Title: VDAC2 – Voltage-dependent anion-selective channel protein 2 in Equus caballus [A0A9L0STX8]

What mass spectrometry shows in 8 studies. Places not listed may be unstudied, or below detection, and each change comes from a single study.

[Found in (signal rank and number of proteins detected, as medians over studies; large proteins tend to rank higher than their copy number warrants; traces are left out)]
right ventricle — no. 150 of 4600 (1 study)
left atrium — no. 160 of 3100 (3 studies, 150 to 340)
common digital extensor tendon — no. 190 of 3800 (1 study)
superficial digital flexor tendon — no. 210 of 4600 (1 study)
dental pulp — no. 110 of 880 (1 study)
deep digital flexor tendon — no. 250 of 3900 (1 study)
right atrium — no. 270 of 3900 (2 studies, 140 to 390)
left ventricle — no. 260 of 3600 (2 studies, 140 to 380)
myofibroblasts — no. 380 of 3200 (1 study)
articular cartilage — no. 470 of 3000 (1 study)
endometrium — no. 850 of 2000 (1 study)